XP_003483187.1 – glycerol-3-phosphate dehydrogenase 1-like protein in Sus scrofa

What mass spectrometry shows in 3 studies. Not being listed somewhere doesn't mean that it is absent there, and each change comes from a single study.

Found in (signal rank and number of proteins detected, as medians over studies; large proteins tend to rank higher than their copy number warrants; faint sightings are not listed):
* heart; no. 290 of 1300 (2 studies, 270 to 300)
* skeletal muscle; no. 1400 of 2100 (1 study)

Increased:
* satellite cells isolated from skeletal muscle of 3-day-old pigs and expanded in culture; differentiated vs proliferating, DMD: 1.5× (n=4)